# Cricetulus griseus I79_017234 – Cleavage and polyadenylation specificity factor subunit 2 [G3I1H7]

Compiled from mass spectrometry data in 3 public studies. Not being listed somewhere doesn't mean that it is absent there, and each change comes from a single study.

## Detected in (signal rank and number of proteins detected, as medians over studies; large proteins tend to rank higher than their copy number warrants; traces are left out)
• CHO-K1GS cells — no. 1500 of 4700 (1 study)
• V79 cells — no. 1400 of 2200 (1 study)
• CHO-K1 cells — no. 2300 of 5000 (2 studies)